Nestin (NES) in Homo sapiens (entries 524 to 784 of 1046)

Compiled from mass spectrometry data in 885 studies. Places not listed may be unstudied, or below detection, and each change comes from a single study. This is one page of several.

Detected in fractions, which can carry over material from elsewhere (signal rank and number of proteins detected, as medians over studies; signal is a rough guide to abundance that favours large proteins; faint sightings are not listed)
BJ fibroblasts, protein aggregates; #150 of 1500 (1 study)
iPSC-derived motor neurons, synaptosomes; #230 of 3300 (1 study)
dental pulp stem cells, culture medium; #220 of 2300 (1 study)
stem cells from human exfoliated deciduous teeth, culture medium; #220 of 2100 (1 study)
iPSC-derived cardiac fibroblast matrix, decellularized extracellular matrix; #410 of 5700 (1 study)
U2OS cells, nucleus; #260 of 2300 (2 studies, 110 to 410)
fibroblasts, culture medium; #140 of 620 (1 study)
HEK293F cells, nucleus; #410 of 5100 (1 study)
cerebellum, extracellular matrix; #110 of 390 (1 study)
fibroblasts, organelles (Homo sapiens with Murine respirovirus); #470 of 6700 (1 study)
retina, RIPA buffer extract; #400 of 4600 (1 study)
trophectoderm stem cells, cell surface; #200 of 1000 (1 study)
hippocampus, RIPA buffer extract; #430 of 4200 (1 study)
lung cancer cell lines, culture medium; #430 of 4100 (1 study)
LN-308 cells, culture medium; #220 of 1100 (1 study)
H1299 cells, extracellular vesicles; #180 of 640 (1 study)
mesenchymal stromal cells, extracellular vesicles; #330 of 2200 (1 study)
umbilical vein endothelial cells, mitochondria; #390 of 2900 (1 study)
U2OS cells, SDS-insoluble fraction; #230 of 1000 (1 study)
iPSC-derived cardiomyocytes, culture medium; #300 of 1500 (1 study)
HUVEC, culture medium; #430 of 3100 (1 study)
fibroblasts, organelles; #650 of 6700 (1 study)
Huh7 cells, polysomes; #280 of 990 (1 study)
K562 cells, lysosomes; #550 of 3700 (1 study)
pancreatic cancer cell lines, culture medium; #600 of 4100 (1 study)
umbilical vein endothelial cells, mitochondria (Homo sapiens with Acinetobacter baumannii); #470 of 2600 (1 study)
fetal cortex cerebroids, insoluble extracellular matrix fraction; #490 of 2500 (1 study)
brain microvascular endothelial cells, extracellular vesicles; #390 of 1500 (1 study)
brain microvessels, microvessels; #410 of 1600 (1 study)
K562 cells, lysosomal insoluble fraction; #640 of 3600 (1 study)
myeloma plasma cells, cell surface; #480 of 2000 (1 study)
glioblastoma cells, mitochondria-associated membranes; #990 of 7500 (1 study)
PANC-1 cells, culture medium; #460 of 1600 (1 study)
iPSC-derived cortical neurons, insoluble fraction; #660 of 3200 (1 study)
bone marrow mesenchymal stromal cells, culture medium; #530 of 1900 (1 study)
trophectoderm stem cells, nanovesicles; #560 of 2100 (1 study)
HEK293 cells, chromatin; #820 of 4500 (1 study)
SH-SY5Y cells, cell surface; #600 of 2300 (1 study)
HEK293T cells, microsomes; #1100 of 6400 (1 study)
engineered vascular tissue, soluble extract; #1400 of 8100 (1 study)
PC-3 cells, extracellular vesicles; #950 of 3600 (1 study)
SK-N-AS cells, plasma membrane; #1100 of 4400 (1 study)
LNCaP cells, extracellular vesicles; #1100 of 3800 (1 study)
ASC52telo cells, extracellular vesicles; #1100 of 3700 (1 study)
MDA-MB-231 cells, nucleus; #1200 of 4600 (1 study)
neuroblastoma xenograft, plasma membrane; #1200 of 4400 (1 study)
IMR-90 cells, soluble fraction; #1800 of 7100 (1 study)

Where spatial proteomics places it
nucleus; NCI-H2009 cells, MRC-5 cells, fibroblasts, U2OS cells, SGBS preadipocytes

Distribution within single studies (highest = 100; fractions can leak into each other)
autonomic ganglia cancer cell lines 100, skin cancer cell lines 55, central nervous system cancer cell lines 38, soft tissue cancer cell lines 27, down to stomach cancer cell lines 3
HBMEC/ciB cells plasma membrane 100, HBMEC/ciB cells crude membranes 73, hCMEC/D3 cells plasma membrane 6, hCMEC/D3 cells crude membranes 6
HCC1569 cells 100, HCC1187 cells 16, BT-549 cells 15, LCC2 cells 14, down to SK-BR-3 cells 9
HCC1143 cells 100, HCC38 cells 33, CAL-51 cells 14, MCF7 cells 14, down to T47D cells 9
HCC2157 cells 100, MDA-MB-453 cells 14, HCC1937 cells 14, MDA-MB-231 cells 12, down to HCC1599 cells 11
neural progenitor cells 100, cortical neurons 15, induced pluripotent stem cells 8
liver sinusoidal endothelial cells 100, hepatic stellate cells 17, Kupffer cells 2
embryoid bodies 100, induced pluripotent stem cells 51, foreskin fibroblasts 48
induced pluripotent stem cells 100, RKO cells 8, HT-29 cells 7
embryonic stem cells 100, foreskin fibroblasts 92, embryoid bodies 41
A375 cells 100, SH-4 cells 82, RPMI-7951 cells 80, SK-MEL-1 cells 39, down to G-361 cells 7
SU.86.86 cells 100, KYSE-270 cells 93, COR-L24 cells 11, TT cells 10
medial ganglionic eminence 100, cerebellar white matter 97, lateral ganglionic eminence 72, dorsal subventricular zone 52, down to cerebral cortex 4
HUVEC 100, iPSC-derived endothelial cells 93, induced pluripotent stem cells 11
fractions of trophectoderm stem cells: whole 100, nanovesicles 32
SK-N-AS cells 100, CAL-33 cells 5, Jurkat cells 4, HEK293T cells 3
white adipose tissue 100, stromal vascular fraction 88, adipocytes 7
U2OS cells 100, RPE1 cells 18, HCT116 cells 7, HEK293T cells 7
Huh7 cells 100, Hep3B cells 42, SNU-182 cells 20, SNU-387 cells 13, down to HLE cells 1
BLM cells 100, SK-MEL-147 cells 88, NCI-H1975 cells 36, LPS141 cells 21, down to MCF7 cells 2
PANC-1 cells 100, SW1990 cells 27, AsPC-1 cells 2, MIA PaCa-2 cells 2, down to HPAC cells 1
U2OS cells 100, K562 cells 1, HEK293 cells 1, HepG2 cells 1, down to GAMG cells 1
NCI-H1975 cells culture medium 100, NCI-H1437 cells culture medium 24, NCI-H23 cells culture medium 12
SH-SY5Y cells 100, NLF cells 84, NBL-S cells 46
astrocytes 100
astrocytes membranes 100, GIN31 cells membranes 15
A2780 cells 100, IGROV1 cells 37, KURAMOCHI cells 34, NIH:OVCAR-3 cells 12, down to CaOV3 cells 5
fractions of HEK293T cells: microsomes 100, REEP5-positive ER membrane vesicles 42, whole 38

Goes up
thalidomide-degrader-resistant vs parental, in human A1847 ovarian cancer cells: 1.7× (n=4)
SARS-CoV-2 infection vs mock, both vehicle-treated, in primary normal human bronchial epithelial cells (NHBE) grown in culture: 3.4× (n=6)
TNFa-mix vs untreated, in human Caco-2 cells: 6.2× (n=6)
day 25 vs day 0 of differentiation, in human cerebral organoids derived from stem cells: 1.5× (n=4)
day 43 vs day 0 of differentiation, in human cerebral organoids derived from stem cells: 2.4× (n=4)
day 70 vs day 0 of differentiation, in human cerebral organoids derived from stem cells: 2.8× (n=4)
day 120 vs day 0 of differentiation, in human cerebral organoids derived from stem cells: 2.9× (n=4)
Plasmax vs EMEM culture medium, in human CRL-1620 brain cancer cells: 2.2× (n=3)
embryoid bodies vs iPSCs, in embryoid bodies differentiated from human hi12 iPSCs vs human hi12 induced pluripotent stem cells: 1.9× (n=3)
invasive carcinoma vs FOXJ1-negative epithelium, in laser-microdissected epithelial cells from human fallopian tube lesions and high-grade serous carcinoma: 1.7× (n=6)
5 µM FRB44 vs untreated, in patient-derived GNS166 glioma stem cells cultured as adherent neural stem cell cultures: 1.6× (n=4)
SMARCA4 knockdown vs control, in human HDMB03 Group 3 medulloblastoma cells: 1.5× (n=4)
KRAS G12D vs wild-type KRAS expression, in human HEK293 Flp-In T-REx cells with tetracycline-induced KRAS-APEX2 fusion: 1.8× (n=3)
KRAS G13D vs wild-type KRAS expression, in human HEK293 Flp-In T-REx cells with tetracycline-induced KRAS-APEX2 fusion: 1.8× (n=3)
MRPS27 knockout vs wild type, in human HEK293 cells: 2.2× (n=4)
COX6B1 knockout vs wild type, in human HEK293 cells: 1.6× (n=3)
ATP5F1B knockout vs wild type, in human HEK293 cells: 6.9× (n=3)
hypoxia (1% O2, 1 week) vs normoxia (21% O2), in human HEK293 wild-type cells: 2.5× (n=3)
chronic heat stress 39 °C for 4 days vs 37 °C, wild type, in human HEK293T cells: 2.4× (n=3)
chronic heat stress 39 °C for 4 days vs 37 °C, Hsp90α knockout, in human HEK293T cells: 2.8× (n=3)
chronic heat stress 39 °C for 4 days vs 37 °C, Hsp90β knockout, in human HEK293T cells: 2.8× (n=3)
DMAC1 knockout vs wild type, in human HEK293T cells: 1.5× (n=3)
NDUFA8 knockout vs wild type, in human HEK293T cells: 1.9× (n=3)
replicative senescent vs proliferative, in NP-40-insoluble fraction of human IMR90 lung fibroblasts: 1.8× (n=4)
replicative senescent vs proliferative, both ATP-supplemented, in NP-40-insoluble fraction of human IMR90 lung fibroblasts: 1.7× (n=4)
replicative senescent vs proliferative, in NP-40-soluble fraction of human IMR90 lung fibroblasts: 2.2× (n=4)
replicative senescent vs proliferative, both ATP-supplemented, in NP-40-soluble fraction of human IMR90 lung fibroblasts: 2.2× (n=4)
replicative senescent vs proliferative, in total lysate of human IMR90 lung fibroblasts: 2× (n=4)
replicative senescence vs proliferative cells, in human IMR90 lung fibroblasts: 1.5× (n=4)
replicative senescence vs proliferative, in human IMR90 lung fibroblasts: 1.6× (n=4)
replicative senescence vs proliferative, both treated with 8 uM Bortezomib for 4 h, in human IMR90 lung fibroblasts: 1.6× (n=4)
Ngn2-induced neurons (18 days) vs hiPSCs, in human hiPSC-derived Ngn2-induced neurons vs human hiPSCs: 4.1× (n=2)
differentiation time point 10 vs time point 1, in human iPSC-derived NGN2-induced glutamatergic neurons: 2.6× (n=2)
day 1 vs day 0 of neuronal differentiation, in H9 human embryonic stem cells differentiating into induced neurons by NGN2 induction: 3.1× (n=2)
day 2 vs day 0 of neuronal differentiation, in H9 human embryonic stem cells differentiating into induced neurons by NGN2 induction: 2.6× (n=2)
day 4 vs day 0 of neuronal differentiation, in H9 human embryonic stem cells differentiating into induced neurons by NGN2 induction: 1.7× (n=2)
day 6 vs day 0 of neuronal differentiation, in H9 human embryonic stem cells differentiating into induced neurons by NGN2 induction: 1.6× (n=2); this study has 2 more such comparisons
9 days of differentiation vs undifferentiated iPSCs, in human iPSC-derived NGN2-induced glial-free excitatory neurons (igNeurons) differentiated from iPSCs: 3.2× (n=3)
iPSC 201B7 vs parental dermal fibroblasts, in human induced pluripotent stem cells 201B7 vs human dermal fibroblasts HDF1388 in culture: 7.2× (n=3)
iPSC-derived endothelial cells (day 21) vs undifferentiated iPSCs, in human iPSC-derived endothelial cells vs human induced pluripotent stem cells: 6.5× (n=3)
day 3 of neuronal differentiation vs undifferentiated iPSCs, in human KOLF2.1J iPSCs differentiated into neurons in culture: 1.8× (n=5)
day 7 of neuronal differentiation vs undifferentiated iPSCs, in human KOLF2.1J iPSCs differentiated into neurons in culture: 1.9× (n=5)
day 10 of neuronal differentiation vs undifferentiated iPSCs, in human KOLF2.1J iPSCs differentiated into neurons in culture: 2.6× (n=5)
day 14 of neuronal differentiation vs undifferentiated iPSCs, in human KOLF2.1J iPSCs differentiated into neurons in culture: 2.7× (n=5); this study has 2 more such comparisons
day 1 vs day 0 of doxycycline-induced NGN3 differentiation, in human NGN3-inducible iPSC-derived neurons (NGN3m line) differentiated in culture: 4.4× (n=3)
day 3 vs day 0 of doxycycline-induced NGN3 differentiation, in human NGN3-inducible iPSC-derived neurons (NGN3m line) differentiated in culture: 3.4× (n=3)
day 5 vs day 0 of doxycycline-induced NGN3 differentiation, in human NGN3-inducible iPSC-derived neurons (NGN3m line) differentiated in culture: 1.8× (n=3)
chronic BRAF-inhibitor resistant vs parental, both DMSO-treated, in human K029A melanoma cells: 16× (n=3)
PMA vs untreated, in SNORD127-inactivated cells, in human K562 cells with SNORD127 gene inactivated: 4.4× (n=3)
PMA vs untreated, in SNORD98-inactivated cells, in human K562 cells with SNORD98 gene inactivated: 3.1× (n=4)
PMA vs untreated, in SNORD91A-inactivated cells, in human K562 cells with SNORD91A gene inactivated: 5.8× (n=4)
CDS2 knockout vs control sgRNA, in human K562 leukemia cells: 2× (n=4)
differentiation day 3 (72 h) vs proliferating myoblasts (day -1), in immortalized human KM155C25 skeletal muscle satellite cells: 1.4× (n=3)
differentiation day 4 (96 h) vs proliferating myoblasts (day -1), in immortalized human KM155C25 skeletal muscle satellite cells: 1.7× (n=3)
hepatocellular carcinoma tumor vs adjacent non-tumor tissue, in liver tissue from patients with hepatocellular carcinoma: 5.6× (n=124)
hepatocellular carcinoma tumor vs adjacent non-tumorous liver, in immune cell-depleted cell pellets (tumor, hepatocyte and stromal cells) from liver tissue of patients with hepatocellular carcinoma: 7.1× (n=29)
M1 macrophages vs monocytes, in monocyte-derived myeloid cells from healthy human blood donors vs monocytes from healthy human blood donors: 57× (n=3)
M2 macrophages vs monocytes, in monocyte-derived myeloid cells from healthy human blood donors vs monocytes from healthy human blood donors: 22× (n=3)
palbociclib (7 days) vs DMSO, in serum-containing medium, in human MDA-MB-231 breast cancer cells: 1.5× (n=2)
MDA-MB-231 triple-negative breast cancer cells vs non-tumorigenic MCF-10A cells, in human MDA-MB-231 breast cancer cells vs human MCF-10A breast epithelial cells: 9.5× (n=9)
CPYPP (10 µM, 24 h) vs untreated, in human MDA-MB-435 cells: 1.6× (n=2)
CD44 siRNA knockdown vs control, in human MDA-MB-468 breast cancer cells: 1.9× (n=3)
PMA (96 h) vs untreated, in human MO3.13 oligodendroglial cell line: 3.1× (n=3)
differentiation time point 10 vs time point 1, in human iPSC-derived patterned motor neurons: 2.2× (n=2)
baicalein vs control, both stimulated with TGF-β1, in human MRC-5 lung fibroblast cells: 2× (n=3)
IGF1 supplementation vs none, day 3 of differentiation, in primary human myotubes differentiated in culture from skeletal muscle myoblasts in serum-free medium: 1.8× (n=4)
IGF1 supplementation vs none, day 5 of differentiation, in primary human myotubes differentiated in culture from skeletal muscle myoblasts in serum-free medium: 1.6× (n=4)
day 10 vs day 1 of differentiation, without IGF1, in primary human myotubes differentiated in culture from skeletal muscle myoblasts in serum-free medium: 4.1× (n=4)
day 10 vs day 1 of differentiation, with IGF1, in primary human myotubes differentiated in culture from skeletal muscle myoblasts in serum-free medium: 3.9× (n=4)
neural progenitor cells vs pluripotent stem cells, in neural progenitor cells differentiated from human induced pluripotent stem cells vs human induced pluripotent stem cells: 12× (n=6)
day 21 neural stem cells vs day 0 iPSCs, in 3D neural stem cell spheroids derived from human SBAD2 iPSCs by neural induction vs human SBAD2 induced pluripotent stem cells: 4.2× (n=5)
acinar cell carcinoma vs normal, in formalin-fixed paraffin-embedded pancreas tissue from people: 4.2× (n=9)
pancreatoblastoma vs normal, in formalin-fixed paraffin-embedded pancreas tissue from people: 19× (n=9)
pancreatic ductal adenocarcinoma vs normal, in formalin-fixed paraffin-embedded pancreas tissue from people: 5.4× (n=9)
pancreatoblastoma vs acinar cell carcinoma, in formalin-fixed paraffin-embedded pancreas tissue from people: 3.5× (n=10)
fragile X syndrome vs control, in neurons differentiated from human pluripotent stem cells: 1.7× (n=4)
day 8 vs day 0 of neuronal induction, 2D culture, in human ReNcell neural stem cells differentiated into neurons: 1.7× (n=2)
day 18 vs day 0 of neuronal induction, 2D culture, in human ReNcell neural stem cells differentiated into neurons: 1.5× (n=2)
12 h after enzymatic dissociation vs undissociated monolayer, in human induced pluripotent stem cell-derived retinal pigment epithelium monolayers: 1.3× (n=3)
48 h after enzymatic dissociation vs undissociated monolayer, in human induced pluripotent stem cell-derived retinal pigment epithelium monolayers: 1.4× (n=3)
palbociclib 6 days vs 2 days, in human RPE1 cells arrested in G1 with palbociclib: 1.7× (n=3)
palbociclib alone (enlarged) vs palbociclib plus Torin1 for 6 days, in human RPE1 cells arrested in G1 with palbociclib: 3.3× (n=3)
enlarged cells vs contact-inhibited cells, both in palbociclib for 6 days, in human RPE1 cells arrested in G1 with palbociclib: 2× (n=3)
10 µM TBBPA vs DMSO (8 days), in in vitro differentiated human SGBS adipocytes: 2.4× (n=4)
10 µM TCBPA vs DMSO (8 days), in in vitro differentiated human SGBS adipocytes: 2× (n=4)
differentiated vs undifferentiated, wild type, in human SH-SY5Y neuroblastoma cells: 1.6× (n=3)
FT671 vs DMSO, undifferentiated, in human SH-SY5Y neuroblastoma cells: 1.8× (n=3)
retinoic acid then retinoic acid plus TPA in 10% FBS for 6 days vs undifferentiated, in human SH-SY5Y neuroblastoma cells: 1.7× (n=3)
8 weeks of resistance training vs before training, type II fibers, in pooled type II muscle fibers from skeletal muscle of women: 1.8× (n=12)
500 nM decitabine vs untreated, in human SKOV3-IP1 ovarian cancer cells: 3.6× (n=3)
4 days vs 0 min of differentiation, in human pluripotent stem cells differentiating into cerebral organoids: 2.7× (n=4)
8 days vs 0 min of differentiation, in human pluripotent stem cells differentiating into cerebral organoids: 3.4× (n=4)
FB23-2 (8 µM, 24 h) vs DMSO, in patient-derived SU-DIPGXIII diffuse midline glioma cells: 1.7× (n=3)
SW620 vs SW480 cells, in human SW620 colorectal adenocarcinoma cells vs human SW480 colorectal adenocarcinoma cells: 1.7× (n=3)
semantic dementia vs non-demented controls, in laser-microdissected grey matter of temporal cortex from human post-mortem brain: 1.6× (n=22)
PMA-differentiated M0 macrophages vs undifferentiated THP-1 monocytes, in PMA-differentiated human THP-1 macrophages vs human THP-1 cells: quantified only in M0 (n=3)

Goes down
BRAF inhibitor-resistant vs sensitive A375 cells, in human A375 melanoma cells: 14× (n=3)
tunicamycin vs untreated, in parental cells, in human A375 melanoma cells: 2.7× (n=3, technical repeats)
vemurafenib (24 h) vs untreated, in human A375 melanoma cells: 1.5× (n=3)
BRAF-inhibitor-resistant A375R vs parental A375, both DMSO-treated, in BRAF-inhibitor-resistant human A375R melanoma cells selected with PLX4032 vs human A375 melanoma cells: 9.8× (n=4)
adrenocortical tumour vs normal adrenal tissue, in adrenal gland tissue from children: 1.6× (n=32)
osteogenic induction for 14 days vs growth medium (day 0), mock control cells, in human ASC/TERT1 adipose-derived mesenchymal stem cells carrying an empty vector: 5.5× (n=3)
osteogenic induction for 14 days vs growth medium (day 0), control shRNA cells, in human ASC/TERT1 adipose-derived mesenchymal stem cells carrying a control shRNA vector: 2.6× (n=3)
triple-negative breast tumor vs matched adjacent non-tumor tissue, in surgically resected breast tissue from patients with triple-negative breast cancer: 2.8× (n=9)
RS-35d (20 µM, 24 h) vs DMSO vehicle, in human BxPC-3 pancreatic ductal adenocarcinoma cells: 5.9× (n=3)
hESC-macrophage engraftment vs no macrophages, day 14, in engineered cardiac microtissues from human embryonic stem cell-derived cardiomyocytes and fibroblasts: 1.6× (n=9)
schizophrenia patient-derived vs healthy control-derived, in cerebral organoids (35-40 days in vitro) differentiated from human induced pluripotent stem cells: 1.4× (n=8)
1% O2 vs 20% O2 for 7 days, in primary human coronary artery endothelial cells cultured for 7 days: 2.7× (n=5)
neurons vs neural progenitor cells, in cortical neurons differentiated from human induced pluripotent stem cells vs neural progenitor cells differentiated from human induced pluripotent stem cells: 6.5× (n=6)
covalent PIN1 inhibitor CL41 vs DMSO, in cultured human cells: 1.5× (n=2)
Torin plus ATR inhibitor vs Torin alone, in cultured human cells (FamB set): 1.3× (n=4)
14 days of differentiation (PBS) vs undifferentiated, in human neural stem cells differentiated in culture for 14 days vs human neural stem cells in culture: 1.9× (n=3)
30 days of differentiation vs undifferentiated stem cells, in human neocortex-derived neuroepithelial stem cell cultures: 2.8× (n=3)
60 days of differentiation vs undifferentiated stem cells, in human neocortex-derived neuroepithelial stem cell cultures: 2.3× (n=3)
90 days of differentiation vs undifferentiated stem cells, in human neocortex-derived neuroepithelial stem cell cultures: 2.7× (n=3)
120 days of differentiation vs undifferentiated stem cells, in human neocortex-derived neuroepithelial stem cell cultures: 2.7× (n=2)
rosiglitazone vs solvent control, in adipocytes differentiated in culture from stromal vascular fraction cells of human subcutaneous adipose tissue: 2.7× (n=7)
embryoid body differentiation vs undifferentiated stem cells, in embryoid bodies differentiated from human HS980 embryonic stem cells vs human HS980 embryonic stem cells: 2.4× (n=3)
Barrett's esophagus vs normal esophagus, in esophageal biopsies from humans: 3.9× (n=5)
BRG1 knockout after 8 months vs early time point, in human HCT116 colorectal cancer cells: 3.5× (n=2)
CB039 (24 h) vs DMSO, in human HCT-116 colon cancer cells: 4.5× (n=4)
CB093 (24 h) vs DMSO, in human HCT-116 colon cancer cells: 1.8× (n=4)
auxin-induced UPF1 depletion (18 h) vs DMSO, in human HCT116 cells with auxin-inducible degron-tagged UPF1: 1.6× (n=5)
alternative oxidase expression vs none, in COX4I1/COX4I2 knockout cells, in human HEK293 cells: 8.1× (n=3, technical repeats)
TIMM50 wild-type re-expression (doxycycline) vs TIMM50 mutant, in human Flp-In T-REx 293 (HEK293) cells: 3.5× (n=3)
MFN2-FLAG re-expression vs MFN2 knockout, in human HEK293 cells: 1.5× (n=5)
POMGNT1 knockout vs wild type, in human HEK293T cells: 2.4× (n=5)
MG132 vs DMSO in complete medium, in human HEK293T cells: 1.5× (n=4)
MLN4924 vs DMSO in complete medium, in human HEK293T cells: 1.7× (n=4)
MG132 vs DMSO in cysteine-free medium, in human HEK293T cells: 1.7× (n=4)
day 12 of HC3X differentiation vs day 0 undifferentiated, in human induced pluripotent stem cells undergoing hepatogenic differentiation: 6.7× (n=4)
HNF4A DNA-binding domain deletion vs wild type, at day 9, in hepatic progenitor cells (day 9 of differentiation) derived from human embryonic stem cells: 2.1× (n=4)
HNF4A DNA-binding domain deletion vs wild type, at day 16, in immature hepatocytes (day 16 of differentiation) derived from human embryonic stem cells: 1.5× (n=4)
PRMT6 knockout vs wild type, in human HepG2 cells: 1.5× (n=3)
poliovirus (4 h) vs mock, in polysomes isolated from human Huh7 cells: 2.1× (n=3)
10 µM DUBTAC A1 (48 h) vs DMSO, in human Huh7 cells: 2× (n=3)
lesional vs non-lesional skin of psoriasis patients, in laser-microdissected inner epidermis (excluding stratum corneum) of human skin biopsies: 1.8× (n=8)
lesional psoriasis skin vs healthy control skin, in laser-microdissected inner epidermis (excluding stratum corneum) of human skin biopsies: 1.9× (n=8)
pro-fibrotic conditions (no bFGF, higher seeding density) vs control (bFGF), in decellularized extracellular matrix deposited by iPSC-derived cardiac fibroblasts: 1.8× (n=3)
day 60 vs day 5 of maturation, cTnC D65A mutant, in human iPSC-derived cardiomyocytes: 6× (n=3)
day 17 of differentiation vs day 0, in human induced pluripotent stem cells differentiated into keratinocytes in culture: 4.2× (n=5)
passage 0 vs day 17 of differentiation, in human induced pluripotent stem cells differentiated into keratinocytes in culture: 2.9× (n=5)
day 5 vs day 3 of doxycycline-induced NGN3 differentiation, in human NGN3-inducible iPSC-derived neurons (NGN3m line) differentiated in culture: 1.9× (n=3)
HSV-1 (MOI 0.1, 5 days) vs mock infection, in human iPSC-derived (KOLF2.1J) neurons differentiated for 21 days: 2.5× (n=3)
HSV-1 (MOI 1, 5 days) vs mock infection, in human iPSC-derived (KOLF2.1J) neurons differentiated for 21 days: 2.8× (n=3)
HSV-1 (MOI 5, 5 days) vs mock infection, in human iPSC-derived (KOLF2.1J) neurons differentiated for 21 days: 2× (n=3)
day 7 of differentiation vs day 0 iPSCs, in human Ff-I01 iPSCs differentiated into hepatocyte-like cells in 2D culture: 1.9× (n=3)
day 9 of differentiation vs day 0 iPSCs, in human Ff-I01 iPSCs differentiated into hepatocyte-like cells in 2D culture: 5.2× (n=3)
day 11 of differentiation vs day 0 iPSCs, in human Ff-I01 iPSCs differentiated into hepatocyte-like cells in 2D culture: 7.7× (n=3)
day 13 of differentiation vs day 0 iPSCs, in human Ff-I01 iPSCs differentiated into hepatocyte-like cells in 2D culture: 6.6× (n=3); this study has 2 more such comparisons
ATP6V1E1 knockdown vs non-targeting control, in lysosomes isolated by Lyso-IP from human K562 CRISPRi cells (total lysosomal extract): 3× (n=3)
imatinib-resistant ImR vs parental K562, both drug-free, in human K562 chronic myeloid leukemia cells and their imatinib-resistant derivative ImR: 1.6× (n=4)
day 34 vs day 22 of differentiation, in kidney organoids differentiated from human induced pluripotent stem cells: 1.9× (n=3)
severe alcohol-related hepatitis vs alcohol-related cirrhosis, in RIPA-insoluble protein fraction of human liver tissue: 2.6× (n=11)
recurrence vs non-recurrence of hepatocellular carcinoma, in distant normal liver tissue (>5 cm from tumour edge) of hepatocellular carcinoma patients: 4.8× (n=3)
day 15 of differentiation vs day 0, wild type, in human LUHMES cells differentiated towards neurons in culture: 5.1× (n=3)
lung adenocarcinoma vs matched adjacent normal lung, in surgically resected lung tissue from lung adenocarcinoma patients: 2.3× (n=22)
lung tumor vs normal tumor-adjacent tissue, in lung tissue of non-small cell lung cancer patients: 2.7× (n=25)
BMH-21 (18 h) vs untreated, in human MDA-MB-231 breast cancer cells: 1.7× (n=5)
Plasmax vs DMEM culture medium, in human MDA-MB-231BR breast cancer cells: 4.6× (n=3)
day 2 vs day 0 of adipogenic induction, no inhibitor, in human mesenchymal stem cells during induced adipogenic differentiation: 1.9× (n=3)
M2a (M-CSF, then IL-4 and IL-13) vs M1 (GM-CSF, then LPS and IFN-γ), in primary human monocyte-derived macrophages differentiated in vitro from blood CD14+ monocytes: 8.1× (n=4)
M2c (M-CSF, then IL-10) vs M1 (GM-CSF, then LPS and IFN-γ), in primary human monocyte-derived macrophages differentiated in vitro from blood CD14+ monocytes: 21× (n=4)
ALKAL2 with lorlatinib vs ALKAL2 alone, 24 h, in human NB1 neuroblastoma cells: 1.7× (n=2)
compound T (48 h) vs DMSO, in human NCI-H660 cells: 1.5× (n=3)
RMC-7977 (168 h) vs DMSO, in human PANC-1 pancreatic cancer cells: 2.1× (n=3)
day 59 duct-like organoids vs day 13 pancreatic progenitors, in pancreatic cells differentiated in vitro from human embryonic stem cell line HUES8: 4.2× (n=3)
long-term zinc treatment vs untreated, in human PC-3 prostate cancer cells: 2.7× (n=3)
prostate cancer (all five grades pooled) vs benign prostatic hyperplasia, in prostate tissue from men after radical prostatectomy: 2.5× (n=5)
rosiglitazone vs DMSO (8 days), in in vitro differentiated human SGBS adipocytes: 1.6× (n=3)
10 µM TCBPS vs DMSO (8 days), in in vitro differentiated human SGBS adipocytes: 1.6× (n=4)
CDS2 knockout vs control sgRNA, in human SK-MEL-2 melanoma cells: 2.1× (n=4)
hypoxia vs normoxia, both at pH 6.4, in human SW1222 colorectal cancer cells: 2.6× (n=3)
acidic pH 6.4 vs pH 7.4, both in hypoxia, in human SW1222 colorectal cancer cells: 2.1× (n=3)
day 60 vs day 40, in intact dorsal forebrain-enriched telencephalic organoids grown from human H9 embryonic stem cells: 1.5× (n=3)
day 90 vs day 60, in intact dorsal forebrain-enriched telencephalic organoids grown from human H9 embryonic stem cells: 1.6× (n=3)
MVA infection (12 h) vs mock-infected (12 h), in PMA-differentiated human THP-1 macrophages: 2× (n=2)
MVA infection with cytosine arabinoside (12 h) vs mock-infected (12 h), in PMA-differentiated human THP-1 macrophages: 1.9× (n=2)
2% DMSO vs N2B27 medium without DMSO, in human naive pluripotent stem cells differentiated in 2D culture toward trophectoderm: 3.7×

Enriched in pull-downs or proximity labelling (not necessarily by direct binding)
HA-EDEM2 pull-down vs empty vector pull-down, in anti-HA pull-downs from human A375 melanoma cells: 91× (n=3)
3xFLAG-AMBRA1 pull-down vs 3xFLAG alone, in anti-FLAG pull-downs from human CHLA-266 atypical teratoid rhabdoid tumor cells: 2.7× (n=5)
2'MOE phosphorothioate SSO pull-down vs beads alone, in streptavidin bead pull-downs from lysates of differentiated human KM571 muscle cells: 5.5× (n=3)
guanidine-extracted ECM-enriched fraction vs tissue lysis buffer soluble fraction, in engineered vascular tissues (fibrin-based 3D hydrogels) from primary human aortic smooth muscle cells, deglycosylated: 9.8× (n=7)
APEX2-ULK1 vs APEX2 alone, both with non-targeting siRNA, in APEX2 proximity-labelling streptavidin pull-downs from human HEK293 Flp-In T-REx cells: 4.3× (n=3)